## At5g55180 – Glucan endo-1,3-beta-D-glucosidase in Arabidopsis thaliana

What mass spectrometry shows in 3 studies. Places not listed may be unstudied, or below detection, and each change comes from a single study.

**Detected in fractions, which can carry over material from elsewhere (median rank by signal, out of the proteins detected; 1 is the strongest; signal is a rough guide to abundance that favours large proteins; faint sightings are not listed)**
- leaf, cell wall — no. 550 of 2300 (1 study)
- leaf apoplast, apoplastic fluid (Arabidopsis thaliana with Albugo candida) — no. 590 of 2000 (1 study)

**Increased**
- Albugo candida Nc2 infection (10 days) vs uninfected [apoplastic fluid from leaves of Arabidopsis thaliana]: 5.4x (n=3)

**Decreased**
- carbon starvation vs control with carbon, in atg8 nine-gene mutant [Arabidopsis thaliana plants]: quantified only in atg8 control (n=4)